LDBPK_365830 (G-actin binding protein, putative) in Leishmania donovani

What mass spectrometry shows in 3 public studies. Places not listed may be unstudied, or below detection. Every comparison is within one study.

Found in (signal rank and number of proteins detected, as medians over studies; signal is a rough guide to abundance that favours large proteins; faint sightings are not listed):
- axenic amastigotes  #210 of 2500 (1 study)
- cultured cells  #550 of 5600 (3 studies, 530 to 880)

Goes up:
- 48 h putrescine starvation vs putrescine-supplemented 0 h — Leishmania donovani ornithine decarboxylase deletion (del-odc) promastigotes — 1.3× (n=3)
- 48 h spermidine starvation vs spermidine-supplemented 0 h — Leishmania donovani spermidine synthase deletion (del-spdsyn) promastigotes — 1.3× (n=3)